## Wdr45b, WD repeat domain phosphoinositide-interacting protein 3 in Mus musculus

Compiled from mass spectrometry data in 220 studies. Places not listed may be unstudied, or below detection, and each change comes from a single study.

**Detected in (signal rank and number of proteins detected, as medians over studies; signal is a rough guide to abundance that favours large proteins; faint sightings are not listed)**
* tenocytes: #490 of 6200 (1 study)
* muscle stem cells: #1300 of 6900 (1 study)
* bone marrow inflammatory monocytes: #1300 of 6700 (1 study)
* podocytes: #1900 of 7400 (1 study)
* liver sinusoidal endothelial cells: #1800 of 6500 (1 study)
* spinal cord stem cell cultures: #1600 of 4900 (1 study)
* MIN6 cells: #2300 of 8300 (1 study)
* cultured microglia: #2200 of 7000 (1 study)
* splenic red pulp macrophages: #2400 of 6400 (1 study)
* B16-F10 cells: #2600 of 7400 (1 study)
* spermatocytes: #2500 of 7000 (1 study)
* spermatogonia: #2600 of 7300 (1 study)
* visceral adipose tissue: #2900 of 8700 (1 study)
* gonadal adipose tissue: #2500 of 6400 (1 study)
* Pfa1 cells: #2000 of 4100 (1 study)
* subcutaneous adipose tissue: #3000 of 8700 (1 study)
* forebrain excitatory neurons: #2200 of 4700 (1 study)
* glomeruli: #3300 of 9700 (1 study)
* kidney glomerulus: #3100 of 8800 (1 study)
* large intestine: #2800 of 7300 (1 study)
* midbrain: #2400 of 5100 (1 study)
* cultured hippocampal neurons: #2300 of 4400 (1 study)
* skeletal muscle: #3000 of 6500 (3 studies, 1800 to 4200)
* embryonic stem cells: #2800 of 5700 (12 studies, middle half 2200 to 3900)
* prefrontal cortex: #2900 of 6200 (3 studies, 2800 to 3200)
* peritoneal macrophages: #3100 of 6800 (1 study)
* peripheral nerve: #2000 of 2900 (1 study)
* liver endothelial cells: #2400 of 4100 (1 study)
* adipose tissue: #3100 of 6500 (1 study)
* cerebral cortex: #3200 of 6900 (6 studies, 2100 to 4900)
* morula: #2600 of 4300 (2 studies, 1800 to 3300)
* dorsal root ganglion: #3400 of 7600 (2 studies, 1300 to 5400)
* gastrocnemius muscle: #2600 of 4300 (2 studies, 1900 to 3200)
* heart left ventricle: #2800 of 5100 (2 studies, 2500 to 3100)
* iKras PDAC cells: #2800 of 5100 (1 study)
* heart: #2600 of 4500 (7 studies, 1900 to 4500)
* E0771 cells: #3100 of 6000 (1 study)
* neuroblastoma tumor: #3600 of 8200 (2 studies, 2300 to 5000)
* primary neurons: #3800 of 9200 (1 study)
* Neuro-2a cells: #3400 of 7200 (2 studies, 3100 to 3700)
* Hoxb8-derived macrophages: #2900 of 5100 (2 studies, 2800 to 2900)
* posterior presomitic mesoderm: #3500 of 7400 (1 study)
* B cells: #3500 of 7500 (1 study)
* soleus muscle: #2900 of 5000 (3 studies, 2000 to 3200)
* anterior presomitic mesoderm: #3600 of 7500 (1 study)
* mini-oocytes: #3300 of 6000 (1 study)
* lung fibroblasts: #3500 of 7100 (1 study)
* subcutaneous white adipose tissue: #3500 of 7100 (2 studies, 2400 to 4700)
* C2C12 myotubes: #3100 of 5300 (2 studies, 2300 to 3900)
* CGR8 cells: #3300 of 6000 (1 study)
* embryonic fibroblasts: #3500 of 6700 (13 studies, middle half 2500 to 4300)
* stomach: #3700 of 7700 (2 studies, 3400 to 4100)
* brown adipose tissue: #3500 of 6600 (2 studies, 3200 to 3700)
* microglia: #3400 of 6300 (7 studies, 2200 to 4400)
* kidney medullary cells: #2800 of 4200 (1 study)
* NIH-3T3 cells: #3200 of 5500 (4 studies, 2700 to 4200)
* brain endothelial cells: #3700 of 7200 (1 study)
* neural stem cells: #3400 of 6200 (2 studies, 2300 to 4500)
* hippocampus: #3400 of 6300 (12 studies, middle half 2600 to 3800)
* calvarial osteoblasts: #3000 of 4800 (1 study)
* somites: #3800 of 7500 (1 study)
* B16 cells: #3300 of 5600 (1 study)
* thalamus: #4100 of 8800 (1 study)
* liver: #3600 of 6700 (22 studies, middle half 3100 to 4300)
* brain: #3500 of 6300 (20 studies, middle half 2800 to 4000)
* blood myeloid cells: #3500 of 6000 (1 study)
* hippocampal neurons: #3800 of 7300 (2 studies, 3100 to 4500)
* pancreatic cancer cells: #3800 of 7100 (1 study)
* blood progenitor cells: #4100 of 8300 (1 study)
* gastruloids: #3200 of 5000 (1 study)
* bone marrow-derived macrophages: #3600 of 6400 (4 studies, 3300 to 4800)
* lung: #4000 of 7700 (6 studies, 2500 to 4200)
* striatum: #3700 of 6500 (5 studies, 2300 to 5200)
* cortical astrocytes: #3700 of 6500 (1 study)
* small cell lung cancer cells: #3500 of 5700 (1 study)
* head: #3500 of 5800 (1 study)
* mIMCD3 cells: #3400 of 5400 (1 study)
* embryo: #3500 of 5700 (1 study)
* CD8+ T cells: #4100 of 7800 (2 studies, 3100 to 5100)
* testis: #4300 of 8400 (3 studies, 4200 to 5100)
* Hepa 1-6 cells: #4100 of 7800 (1 study)
* cortical neurons: #3700 of 6200 (2 studies, 3300 to 4200)
* thoracic aorta: #4200 of 7900 (1 study)
* kidney: #4100 of 7400 (7 studies, 2700 to 5600)
* BV-2 cells: #4100 of 7100 (2 studies, 3900 to 4200)
* primary myoblasts: #3700 of 6000 (1 study)
* N9 microglia: #3900 of 6300 (1 study)
* NSC-34 cells: #3900 of 6300 (1 study)
* cerebellum: #3900 of 6300 (4 studies, 1400 to 4100)
* jejunum: #4300 of 7600 (2 studies, 2400 to 6300)
* spleen: #4600 of 8400 (4 studies, 3000 to 5600)
* MH22a cells: #4000 of 6300 (1 study)
* pancreatic islets: #4600 of 8500 (2 studies, 4500 to 4800)
* cortex: #3700 of 5400 (2 studies, 2900 to 4600)
* LLC cells: #3800 of 5500 (1 study)
* retina: #4400 of 7300 (3 studies, 4000 to 4900)
* bone marrow: #4600 of 7600 (2 studies, 3400 to 5800)
* cardiac outflow tract: #4200 of 6200 (1 study)
* embryo head: #4500 of 7400 (1 study)
* ovary: #4400 of 6900 (2 studies, 4100 to 4700)
* round spermatids: #4400 of 7000 (1 study)
* fibroblasts: #4700 of 7900 (1 study)
* diaphragm: #4200 of 6100 (1 study)
* kidney tubules: #4400 of 6600 (1 study)
* small intestine: #4600 of 6900 (1 study)
* IMG microglial cells: #4900 of 7700 (2 studies, 4600 to 5100)
* spinal cord macrophages: #5100 of 8400 (1 study)
* C2C12 cells: #4700 of 7200 (1 study)
* forebrain: #4800 of 7600 (1 study)
* sciatic nerve: #4900 of 7200 (2 studies, 4900 to 5000)
* ML-1 cells: #4800 of 7000 (1 study)
* gonadal white adipocytes: #5300 of 7600 (1 study)
* thymus: #5500 of 8000 (1 study)

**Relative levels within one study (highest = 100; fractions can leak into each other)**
* microglia 100, cultured microglia 95, BV-2 cells 26
* cerebellum 100, cerebral cortex 63, hippocampus 49
* brain 100, heart 73, skeletal muscle 69, subcutaneous white adipose tissue 55, down to bone marrow 32

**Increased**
* primary B cells from mouse lymph nodes | activated vs naive | 1.7x (n=3)
* single pre-implantation mouse embryos | mTOR inhibitor (5 days) vs normal E4.5 | 2.3x (n=4)
* distant normal liver tissue of mice with hepatocellular carcinoma | HCC recurrence vs no recurrence | 1.6x (n=7)
* phagosomes isolated from RAW264.7 mouse macrophages | IFN-γ activation vs resting | 3x (n=3)

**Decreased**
* splenic CD23+ B cells from mice, purified and stimulated in vitro | TLR9 ligand added vs none, in Rock1 knockout B cells stimulated with anti-IgM and anti-CD40 | 1.4x (n=4)
* B cells purified from lymph nodes of adult C57BL/6 mice | anti-IgM (40 h) vs naive | 1.5x (n=3)
* B cells purified from lymph nodes of adult C57BL/6 mice | anti-IgM + IL-4 (40 h) vs naive | 1.7x (n=3)
* single pre-implantation mouse embryos | FOXO inhibitor vs none, both under mTOR inhibitor for 5 days | 2x (n=4)
* cytoplasmic fraction of bone marrow cells from INR leukemic mice co-cultured with bone marrow endothelial cells | Compound 27 Elovl1 inhibitor (5 days) vs vehicle | 1.5x (n=3)
* TRF2ts Trf2-/-;p53-/- mouse embryonic fibroblasts | LB100 vs control shRNA without drug, both after 3 h telomere uncapping at 37 °C | 1.7x (n=3)
* intestinal epithelial cells isolated from the colon of mice | wild-type Citrobacter rodentium infection vs uninfected | 2x (n=2)

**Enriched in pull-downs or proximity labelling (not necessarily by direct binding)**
* anti-HA pull-downs from immortalized mouse embryonic fibroblasts | LysoTag lysosome IP vs mock IP, VPS35 D620N | 10x (n=6)

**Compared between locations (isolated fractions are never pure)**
* mouse neural stem cells | nucleus vs cytosol | 1.7x lower (n=4)